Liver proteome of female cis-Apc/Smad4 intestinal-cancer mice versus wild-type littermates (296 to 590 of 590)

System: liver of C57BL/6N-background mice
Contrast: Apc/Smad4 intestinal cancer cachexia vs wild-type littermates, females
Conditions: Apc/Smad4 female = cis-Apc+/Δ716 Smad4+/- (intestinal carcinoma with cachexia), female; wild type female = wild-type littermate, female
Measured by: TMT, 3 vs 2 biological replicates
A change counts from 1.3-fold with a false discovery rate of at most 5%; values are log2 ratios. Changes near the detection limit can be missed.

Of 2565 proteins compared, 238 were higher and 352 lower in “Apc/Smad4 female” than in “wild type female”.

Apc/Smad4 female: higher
Ddost – Dolichyl-diphosphooligosaccharide--protein glycosyltransferase 48 kDa subunit	+0.5, q=0.002
Tgoln1 – Trans-Golgi network integral membrane protein 1	+0.5, q=0.03
Akr1b8 – Aldose reductase-related protein 2	+0.5, q=0.002
Tram1 – Translocating chain-associated membrane protein 1	+0.5, q=0.001
Nsun2 – RNA cytosine C(5)-methyltransferase NSUN2	+0.5, q=0.003
Hnrnpd – Heterogeneous nuclear ribonucleoprotein D0	+0.5, q=0.003
Dnah8 – Dynein axonemal heavy chain 8	+0.5, q=0.001
Itih3 – Inter-alpha-trypsin inhibitor heavy chain H3	+0.5, q=0.001
Gspt2 – Eukaryotic peptide chain release factor GTP-binding subunit ERF3B	+0.5, q=0.03
Hnrnpa3 – Heterogeneous nuclear ribonucleoprotein A3	+0.5, q=0.002
Rpn2 – Dolichyl-diphosphooligosaccharide--protein glycosyltransferase subunit 2	+0.5, q=0.002
G6pdx – Glucose-6-phosphate 1-dehydrogenase X	+0.5, q=0.02
Rrbp1 – Ribosome-binding protein 1	+0.5, q=0.004
Ap2a1 – AP-2 complex subunit alpha-1	+0.5, q=0.001
Snrpb – Small nuclear ribonucleoprotein-associated protein B	+0.5, q=0.004
Sts – Steryl-sulfatase	+0.5, q=0.006
Stt3a – Dolichyl-diphosphooligosaccharide--protein glycosyltransferase subunit STT3A	+0.5, q=0.001
Hnrnpa1 – Heterogeneous nuclear ribonucleoprotein A1	+0.5, q=0.006
Dbnl – Drebrin-like protein	+0.5, q=0.002
Ggcx – Vitamin K-dependent gamma-carboxylase	+0.5, q=0.002
Sec61a1 – Protein transport protein Sec61 subunit alpha isoform 1	+0.5, q=0.003
Gstm5 – Glutathione S-transferase Mu 5	+0.5, q=0.01
Srsf9 – Serine/arginine-rich splicing factor 9	+0.4, q=0.01
Eef1b – Elongation factor 1-beta	+0.4, q=0.003
Golim4 – Golgi integral membrane protein 4	+0.4, q=0.02
Sec61b – Protein transport protein Sec61 subunit beta	+0.4, q=0.001
Rps15 – Small ribosomal subunit protein uS19	+0.4, q=0.003
Scamp1 – Secretory carrier-associated membrane protein 1	+0.4, q=0.009
Tspan4 – Tetraspanin-4	+0.4, q=0.004
Crip2 – Cysteine-rich protein 2	+0.4, q=0.001
Echdc2 – Enoyl-CoA hydratase domain-containing protein 2, mitochondrial	+0.4, q=0.001
Snx2 – Sorting nexin-2	+0.4, q=0.003
Defa20 – Alpha-defensin 20	+0.4, q=0.02
Prpf6 – Pre-mRNA-processing factor 6	+0.4, q=0.04
Naga – Alpha-N-acetylgalactosaminidase	+0.4, q=0.008
Fkbp5 – Peptidyl-prolyl cis-trans isomerase FKBP5	+0.4, q=0.004
Snrpd2 – Small nuclear ribonucleoprotein Sm D2	+0.4, q=0.002
Bcl2l1 – Bcl-2-like protein 1	+0.4, q=0.02
Slc30a1 – Proton-coupled zinc antiporter SLC30A1	+0.4, q=0.01
Hsd17b13 – 17-beta-hydroxysteroid dehydrogenase 13	+0.4, q=0.005
Ppia – Peptidyl-prolyl cis-trans isomerase A	+0.4, q=0.003
Ralb – Ras-related protein Ral-B	+0.4, q=0.01
Mvd – Diphosphomevalonate decarboxylase	+0.4, q=0.03
Sf1 – Splicing factor 1	+0.4, q=0.03
Acnat1 – Acyl-coenzyme A amino acid N-acyltransferase 1	+0.4, q=0.006
Uba2 – SUMO-activating enzyme subunit 2	+0.4, q=0.003
Sdsl – Serine dehydratase-like	+0.4, q=0.009
Cbx3 – Chromobox protein homolog 3	+0.4, q=0.003
Arpc1b – Actin-related protein 2/3 complex subunit 1B	+0.4, q=0.002
Ppp1r12a – Protein phosphatase 1 regulatory subunit 12A	+0.4, q=0.01
Tpp1 – Tripeptidyl-peptidase 1	+0.4, q=0.004
Efhd2 – EF-hand domain-containing protein D2	+0.4, q=0.01
Rps26 – Small ribosomal subunit protein eS26	+0.4, q=0.002
Txndc12 – Thioredoxin domain-containing protein 12	+0.4, q=0.02
Cfl1 – Cofilin-1	+0.4, q=0.003
Impa1 – Inositol monophosphatase 1	+0.4, q=0.02
Ppif – Peptidyl-prolyl cis-trans isomerase F, mitochondrial	+0.4, q=0.002
Ewsr1 – RNA-binding protein EWS	+0.4, q=0.003
Gckr – Glucokinase regulatory protein	+0.4, q=0.001
Sf3b3 – Splicing factor 3B subunit 3	+0.4, q=0.005
Arl1 – ADP-ribosylation factor-like protein 1	+0.4, q=0.004
Gorasp2 – Golgi reassembly-stacking protein 2	+0.4, q=0.03
Mrpl15 – Large ribosomal subunit protein uL15m	+0.4, q=0.03
Pafah1b3 – Platelet-activating factor acetylhydrolase IB subunit alpha1	+0.4, q=0.01
Sf3b1 – Splicing factor 3B subunit 1	+0.4, q=0.003
Ssr3 – Translocon-associated protein subunit gamma	+0.4, q=0.007
Rps28 – Small ribosomal subunit protein eS28	+0.4, q=0.004
Dpp9 – Dipeptidyl peptidase 9	+0.4, q=0.02
Acin1 – Apoptotic chromatin condensation inducer in the nucleus	+0.4, q=0.004
Col18a1 – Collagen alpha-1(XVIII) chain	+0.4, q=0.03
Bclaf1 – Bcl-2-associated transcription factor 1	+0.4, q=0.02
Ero1a – ERO1-like protein alpha	+0.4, q=0.002
Tubb3 – Tubulin beta-3 chain	+0.4, q=0.02
Cpne1 – Copine-1	+0.4, q=0.02
Tpt1 – Translationally-controlled tumor protein	+0.4, q=0.002
Sec23ip – SEC23-interacting protein	+0.4, q=0.01
Srsf1 – Serine/arginine-rich splicing factor 1	+0.4, q=0.003
H6pd – GDH/6PGL endoplasmic bifunctional protein	+0.4, q=0.009
Clta – Clathrin light chain A	+0.4, q=0.002
Pfas – Phosphoribosylformylglycinamidine synthase	+0.4, q=0.02
Pdia5 – Protein disulfide-isomerase A5	+0.4, q=0.003
Gss – Glutathione synthetase	+0.4, q=0.002
Snrpd3 – Small nuclear ribonucleoprotein Sm D3	+0.4, q=0.008
Man2a1 – Alpha-mannosidase 2	+0.4, q=0.002
Cap1 – Adenylyl cyclase-associated protein 1	+0.4, q=0.004
Srsf2 – Serine/arginine-rich splicing factor 2	+0.4, q=0.03
Pgam1 – Phosphoglycerate mutase 1	+0.4, q=0.003
Pdia4 – Protein disulfide-isomerase A4	+0.4, q=0.03
Coro7 – Coronin-7	+0.4, q=0.003
Stk26 – Serine/threonine-protein kinase 26	+0.4, q=0.005
Ipo9 – Importin-9	+0.4, q=0.004

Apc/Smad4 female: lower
Fasn – Fatty acid synthase	-0.7, q=0.003
Slc4a1 – Band 3 anion transport protein	-0.7, q=0.04
Aacs – Acetoacetyl-CoA synthetase	-0.6, q=0.003
Ascc2 – Activating signal cointegrator 1 complex subunit 2	-0.6, q=0.02
Ppip5k2 – Inositol hexakisphosphate and diphosphoinositol-pentakisphosphate kinase 2	-0.6, q=0.008
Sardh – Sarcosine dehydrogenase, mitochondrial	-0.6, q=0.03
Slc27a2 – Long-chain fatty acid transport protein 2	-0.6, q=0.002
Tbcel – Tubulin-specific chaperone cofactor E-like protein	-0.6, q=0.009
Shmt1 – Serine hydroxymethyltransferase, cytosolic	-0.6, q=0.0007
Serpina1d – Alpha-1-antitrypsin 1-4	-0.6, q=0.0008
Odr4 – Protein odr-4 homolog	-0.6, q=0.002
Pklr – Pyruvate kinase PKLR	-0.6, q=0.0008
Qdpr – Dihydropteridine reductase	-0.6, q=0.001
Gstk1 – Glutathione S-transferase kappa 1	-0.6, q=0.009
Hsp90aa1 – Heat shock protein HSP 90-alpha	-0.6, q=0.0008
Mug1 – Murinoglobulin-1	-0.6, q=0.001
Glul – Glutamine synthetase	-0.6, q=0.001
Ces1 – Liver carboxylesterase 1	-0.6, q=0.002
Phyhd1 – Phytanoyl-CoA dioxygenase domain-containing protein 1	-0.6, q=0.0005
Rbp4 – Retinol-binding protein 4	-0.6, q=0.0008
Vamp7 – Vesicle-associated membrane protein 7	-0.6, q=0.006
Arl6ip1 – ADP-ribosylation factor-like protein 6-interacting protein 1	-0.6, q=0.002
Aldh7a1 – Alpha-aminoadipic semialdehyde dehydrogenase	-0.6, q=0.01
Ak2 – Adenylate kinase 2, mitochondrial	-0.6, q=0.003
Slc25a10 – Mitochondrial dicarboxylate carrier	-0.6, q=0.001
Ndrg2 – Protein NDRG2	-0.6, q=0.0006
Ddt – D-dopachrome decarboxylase	-0.6, q=0.003
Dtx3l – E3 ubiquitin-protein ligase DTX3L	-0.6, q=0.0008
Bhmt2 – S-methylmethionine--homocysteine S-methyltransferase BHMT2	-0.6, q=0.003
Acsm3 – Acyl-coenzyme A synthetase ACSM3, mitochondrial	-0.6, q=0.009
Gls2 – Glutaminase liver isoform, mitochondrial	-0.6, q=0.004
Glyat – Glycine N-acyltransferase	-0.6, q=0.004
Dpys – Dihydropyrimidinase	-0.6, q=0.004
Gcdh – Glutaryl-CoA dehydrogenase, mitochondrial	-0.6, q=0.005
Lactb2 – Endoribonuclease LACTB2	-0.6, q=0.001
Fam210a – Protein FAM210A	-0.6, q=0.01
Lap3 – Cytosol aminopeptidase	-0.6, q=0.001
Clec4f – C-type lectin domain family 4 member F	-0.6, q=0.002
Clmn – Calmin	-0.6, q=0.009
Decr1 – 2,4-dienoyl-CoA reductase [(3E)-enoyl-CoA-producing], mitochondrial	-0.6, q=0.003
Acot4 – Peroxisomal succinyl-coenzyme A thioesterase	-0.6, q=0.002
Parl – Presenilin-associated rhomboid-like protein, mitochondrial	-0.6, q=0.02
Cyp8b1 – 7-alpha-hydroxycholest-4-en-3-one 12-alpha-hydroxylase	-0.6, q=0.004
Ass1 – Argininosuccinate synthase	-0.6, q=0.01
Utp3 – Something about silencing protein 10	-0.6, q=0.02
Suox – Sulfite oxidase, mitochondrial	-0.6, q=0.03
Mcm2 – DNA replication licensing factor MCM2	-0.6, q=0.01
Gch1 – GTP cyclohydrolase 1	-0.6, q=0.001
Entpd5 – Ectonucleoside triphosphate diphosphohydrolase 5	-0.6, q=0.003
Mib1 – E3 ubiquitin-protein ligase MIB1	-0.6, q=0.04
Psmd8 – 26S proteasome non-ATPase regulatory subunit 8	-0.6, q=0.002
Acsf2 – Medium-chain acyl-CoA ligase ACSF2, mitochondrial	-0.6, q=0.003
Hal – Histidine ammonia-lyase	-0.5, q=0.04
Slc25a15 – Mitochondrial ornithine transporter 1	-0.5, q=0.01
Cmah – Cytidine monophosphate-N-acetylneuraminic acid hydroxylase	-0.5, q=0.02
Pctp – Phosphatidylcholine transfer protein	-0.5, q=0.0005
Oat – Ornithine aminotransferase, mitochondrial	-0.5, q=0.009
Etnppl – Ethanolamine-phosphate phospho-lyase	-0.5, q=0.02
Ces1d – Carboxylesterase 1D	-0.5, q=0.003
Mgst1 – Microsomal glutathione S-transferase 1	-0.5, q=0.001
Aldh9a1 – 4-trimethylaminobutyraldehyde dehydrogenase	-0.5, q=0.001
Fkbp8 – Peptidyl-prolyl cis-trans isomerase FKBP8	-0.5, q=0.005
Gm4952 – Glycine N-acyltransferase-like protein	-0.5, q=0.007
Caprin1 – Caprin-1	-0.5, q=0.002
Lsr – Lipolysis-stimulated lipoprotein receptor	-0.5, q=0.002
Acy3 – N-acyl-aromatic-L-amino acid amidohydrolase (carboxylate-forming)	-0.5, q=0.002
Lipa – Lysosomal acid lipase/cholesteryl ester hydrolase	-0.5, q=0.003
Fabp1 – Fatty acid-binding protein, liver	-0.5, q=0.01
Acad9 – Complex I assembly factor ACAD9, mitochondrial	-0.5, q=0.002
Hagh – Hydroxyacylglutathione hydrolase, mitochondrial	-0.5, q=0.002
Hsd11b1 – 11-beta-hydroxysteroid dehydrogenase 1	-0.5, q=0.01
Trap1 – Heat shock protein 75 kDa, mitochondrial	-0.5, q=0.0007
Scd1 – Acyl-CoA desaturase 1	-0.5, q=0.01
Cyp2d10 – Cytochrome P450 2D10	-0.5, q=0.006
Gucy1b1 – Guanylate cyclase soluble subunit beta-1	-0.5, q=0.01
Ivd – Isovaleryl-CoA dehydrogenase, mitochondrial	-0.5, q=0.03
Stip1 – Stress-induced-phosphoprotein 1	-0.5, q=0.001
Hspa8 – Heat shock cognate 71 kDa protein	-0.5, q=0.001
Letm1 – Mitochondrial proton/calcium exchanger protein	-0.5, q=0.002
Mpc1 – Mitochondrial pyruvate carrier 1	-0.5, q=0.01
Hykk – Hydroxylysine kinase	-0.5, q=0.002
Pecr – Peroxisomal trans-2-enoyl-CoA reductase	-0.5, q=0.004
Ppid – Peptidyl-prolyl cis-trans isomerase D	-0.5, q=0.0008
Commd8 – COMM domain-containing protein 8	-0.5, q=0.009
Sfxn5 – Sideroflexin-5	-0.5, q=0.002
Coq9 – Ubiquinone biosynthesis protein COQ9, mitochondrial	-0.5, q=0.003
Kynu – Kynureninase	-0.5, q=0.005
Casp8 – Caspase-8	-0.5, q=0.01
Pcbd2 – Pterin-4-alpha-carbinolamine dehydratase 2	-0.5, q=0.002
Itih1 – Inter-alpha-trypsin inhibitor heavy chain H1	-0.5, q=0.004
Mdh1 – Malate dehydrogenase, cytoplasmic	-0.5, q=0.008
Tmx4 – Thioredoxin-related transmembrane protein 4	-0.5, q=0.02
Ugt3a2 – UDP-glucuronosyltransferase 3A2	-0.5, q=0.002
Acad11 – Acyl-CoA dehydrogenase family member 11	-0.5, q=0.002
Uba5 – Ubiquitin-like modifier-activating enzyme 5	-0.5, q=0.003
Asgr1 – Asialoglycoprotein receptor 1	-0.5, q=0.002
Stx16 – Syntaxin-16	-0.5, q=0.02
Cyp2f2 – Cytochrome P450 2F2	-0.5, q=0.005
Ndufa4 – Cytochrome c oxidase subunit NDUFA4	-0.5, q=0.005
Txn – Thioredoxin	-0.5, q=0.001
Acacb – Acetyl-CoA carboxylase 2	-0.5, q=0.02
Cldn3 – Claudin-3	-0.5, q=0.02
Isoc2b – Isochorismatase domain-containing protein 2B	-0.5, q=0.03
Mapk14 – Mitogen-activated protein kinase 14	-0.5, q=0.03
Cert1 – Ceramide transfer protein	-0.5, q=0.01
Aco2 – Aconitate hydratase, mitochondrial	-0.5, q=0.003
Mpc2 – Mitochondrial pyruvate carrier 2	-0.5, q=0.01
Aldh4a1 – Delta-1-pyrroline-5-carboxylate dehydrogenase, mitochondrial	-0.5, q=0.02
Aox1 – Aldehyde oxidase 1	-0.5, q=0.003
Nags – N-acetylglutamate synthase, mitochondrial	-0.5, q=0.003
Park7 – Parkinson disease protein 7 homolog	-0.5, q=0.003
Ptgr1 – Prostaglandin reductase 1	-0.5, q=0.003
Map2k3 – Dual specificity mitogen-activated protein kinase kinase 3	-0.5, q=0.01
Acat2 – Acetyl-CoA acetyltransferase, cytosolic	-0.5, q=0.007
Pnpt1 – Polyribonucleotide nucleotidyltransferase 1, mitochondrial	-0.5, q=0.008
Mup3 – Major urinary protein 3	-0.5, q=0.002
Prdx6 – Peroxiredoxin-6	-0.5, q=0.003
Ugdh – UDP-glucose 6-dehydrogenase	-0.5, q=0.008
Tdo2 – Tryptophan 2,3-dioxygenase	-0.5, q=0.01
Adhfe1 – Hydroxyacid-oxoacid transhydrogenase, mitochondrial	-0.5, q=0.04
Bphl – Serine hydrolase BPHL	-0.5, q=0.009
Gys2 – Glycogen [starch] synthase, liver	-0.5, q=0.006
Vwa8 – von Willebrand factor A domain-containing protein 8	-0.5, q=0.003
Gosr2 – Golgi SNAP receptor complex member 2	-0.5, q=0.006
Fam136a – Protein FAM136A	-0.5, q=0.002
Dctn1 – Dynactin subunit 1	-0.5, q=0.02
Abhd12 – Lysophosphatidylserine lipase ABHD12	-0.5, q=0.005
Ldlr – Low-density lipoprotein receptor	-0.4, q=0.01
Elovl2 – Very long chain fatty acid elongase 2	-0.4, q=0.003
Fndc3b – Fibronectin type III domain-containing protein 3B	-0.4, q=0.002
Haao – 3-hydroxyanthranilate 3,4-dioxygenase	-0.4, q=0.003
Abcb11 – Bile salt export pump	-0.4, q=0.006
Crocc – Rootletin	-0.4, q=0.02
Agmat – Guanidino acid hydrolase, mitochondrial	-0.4, q=0.004
Rdh7 – Retinol dehydrogenase 7	-0.4, q=0.008
Pm20d1 – N-fatty-acyl-amino acid synthase/hydrolase PM20D1	-0.4, q=0.003
Acot12 – Acetyl-coenzyme A thioesterase	-0.4, q=0.003
Ugp2 – UTP--glucose-1-phosphate uridylyltransferase	-0.4, q=0.005
Bbox1 – Gamma-butyrobetaine dioxygenase	-0.4, q=0.003
Myo1d – Unconventional myosin-Id	-0.4, q=0.004
Pdk1 – [Pyruvate dehydrogenase (acetyl-transferring)] kinase isozyme 1, mitochondrial	-0.4, q=0.005
Dynll2 – Dynein light chain 2, cytoplasmic	-0.4, q=0.003
Aox3 – Aldehyde oxidase 3	-0.4, q=0.007
Hadh – Hydroxyacyl-coenzyme A dehydrogenase, mitochondrial	-0.4, q=0.01
Hibch – 3-hydroxyisobutyryl-CoA hydrolase, mitochondrial	-0.4, q=0.006
Rdh16 – Retinol dehydrogenase 16	-0.4, q=0.008
Lsm3 – U6 snRNA-associated Sm-like protein LSm3	-0.4, q=0.02
Lypla1 – Acyl-protein thioesterase 1	-0.4, q=0.002
Cluh – Clustered mitochondria protein homolog	-0.4, q=0.002
Cyb5b – Cytochrome b5 type B	-0.4, q=0.002
Cyb5a – Cytochrome b5	-0.4, q=0.007
Fads1 – Acyl-CoA (8-3)-desaturase	-0.4, q=0.003
Gc – Vitamin D-binding protein	-0.4, q=0.03
Dnaja1 – DnaJ homolog subfamily A member 1	-0.4, q=0.002
Aldh6a1 – Methylmalonate-semialdehyde/malonate-semialdehyde dehydrogenase [acylating], mitochondrial	-0.4, q=0.02
Acsm5 – Acyl-coenzyme A synthetase ACSM5, mitochondrial	-0.4, q=0.004
Mtfr1l – Mitochondrial fission regulator 1-like	-0.4, q=0.01
Farp1 – FERM, ARHGEF and pleckstrin domain-containing protein 1	-0.4, q=0.01
Tst – Thiosulfate sulfurtransferase	-0.4, q=0.005
Pex11g – Peroxisomal membrane protein 11C	-0.4, q=0.04
Chmp4b – Charged multivesicular body protein 4b	-0.4, q=0.02
Cyp2d26 – Cytochrome P450 2D26	-0.4, q=0.005
Acot13 – Acyl-coenzyme A thioesterase 13	-0.4, q=0.006
Acsl5 – Long-chain-fatty-acid--CoA ligase 5	-0.4, q=0.03
Mccc2 – Methylcrotonoyl-CoA carboxylase beta chain, mitochondrial	-0.4, q=0.006
Mrps22 – Small ribosomal subunit protein mS22	-0.4, q=0.01
Sod1 – Superoxide dismutase [Cu-Zn]	-0.4, q=0.02
Prodh – Proline dehydrogenase 1, mitochondrial	-0.4, q=0.02
Fggy – FGGY carbohydrate kinase domain-containing protein	-0.4, q=0.001
Gsto1 – Glutathione S-transferase omega-1	-0.4, q=0.01
Asgr2 – Asialoglycoprotein receptor 2	-0.4, q=0.004
Idnk – Probable gluconokinase	-0.4, q=0.005
A1cf – APOBEC1 complementation factor	-0.4, q=0.001
Mtatp6 – ATP synthase F(0) complex subunit a	-0.4, q=0.03
Pebp1 – Phosphatidylethanolamine-binding protein 1	-0.4, q=0.004
Coq3 – Ubiquinone biosynthesis O-methyltransferase, mitochondrial	-0.4, q=0.01
Macrod1 – ADP-ribose glycohydrolase MACROD1	-0.4, q=0.002
Akr1c18 – Aldo-keto reductase family 1 member C18	-0.4, q=0.004
Acot2 – Acyl-coenzyme A thioesterase 2, mitochondrial	-0.4, q=0.006
Prkar2a – cAMP-dependent protein kinase type II-alpha regulatory subunit	-0.4, q=0.001
Hacl1 – 2-hydroxyacyl-CoA lyase 1	-0.4, q=0.002
Carhsp1 – Calcium-regulated heat stable protein 1	-0.4, q=0.008
Adh4 – All-trans-retinol dehydrogenase [NAD(+)] ADH4	-0.4, q=0.003
Fcgrt – IgG receptor FcRn large subunit p51	-0.4, q=0.01
Dglucy – D-glutamate cyclase, mitochondrial	-0.4, q=0.005
Ap3d1 – AP-3 complex subunit delta-1	-0.4, q=0.004
Psme2 – Proteasome activator complex subunit 2	-0.4, q=0.001
Cpt1a – Carnitine O-palmitoyltransferase 1, liver isoform	-0.4, q=0.003
Akr1c13 – Aldo-keto reductase family 1 member C13	-0.4, q=0.005
Nomo1 – BOS complex subunit NOMO1	-0.4, q=0.002
Apoh – Beta-2-glycoprotein 1	-0.4, q=0.01
Faah – Fatty-acid amide hydrolase 1	-0.4, q=0.004
Pex5 – Peroxisomal targeting signal 1 receptor	-0.4, q=0.008
Acy1 – Aminoacylase-1	-0.4, q=0.003
St13 – Hsc70-interacting protein	-0.4, q=0.001
Chp1 – Calcineurin B homologous protein 1	-0.4, q=0.008
Kpna3 – Importin subunit alpha-4	-0.4, q=0.008
Slc67a1 – Solute carrier family 22 member 18	-0.4, q=0.02
Ola1 – Obg-like ATPase 1	-0.4, q=0.002
Cct2 – T-complex protein 1 subunit beta	-0.4, q=0.002
Gnmt – Glycine N-methyltransferase	-0.4, q=0.02
Chchd3 – MICOS complex subunit Mic19	-0.4, q=0.01
Aimp2 – Aminoacyl tRNA synthase complex-interacting multifunctional protein 2	-0.4, q=0.004
Hsph1 – Heat shock protein 105 kDa	-0.4, q=0.006